Title: At3g58640 non-specific serine/threonine protein kinase, Arabidopsis thaliana [AT3G58640]

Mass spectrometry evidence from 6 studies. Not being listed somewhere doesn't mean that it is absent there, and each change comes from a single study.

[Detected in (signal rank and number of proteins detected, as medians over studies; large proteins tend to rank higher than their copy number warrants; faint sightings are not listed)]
- seedling; #3400 of 5400 (2 studies, 3100 to 3600)
- seed; #5100 of 7800 (1 study)

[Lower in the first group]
- carbon starvation vs control with carbon [Arabidopsis thaliana Col-0 plants]: 2.3x (n=4)
- carbon starvation vs control with carbon, in atg7 knockout [Arabidopsis thaliana plants]: 3.2x (n=4)

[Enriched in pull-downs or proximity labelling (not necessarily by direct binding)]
- PNET1-TurboID pull-down vs wild type [streptavidin pull-downs of biotinylated proteins from 4-day-old Arabidopsis thaliana seedlings]: quantified only in PNET1-TurboID (n=2)

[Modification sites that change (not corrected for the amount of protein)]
- S416 and/or S418 phosphorylation (AT3G58640): phosphate vs phosphate-starved [Arabidopsis thaliana suspension cell cultures]: quantified only in phosphate (n=4)
- S456 phosphorylation (AT3G58640): phosphate vs phosphate-starved [Arabidopsis thaliana suspension cell cultures]: 2.1x lower (n=4)
- S456 phosphorylation (AT3G58640): phosphite vs phosphate-starved [Arabidopsis thaliana suspension cell cultures]: 2.9x lower (n=3)
- T362 phosphorylation (AT3G58640): phosphate vs phosphate-starved [Arabidopsis thaliana suspension cell cultures]: 4.2x higher (n=4)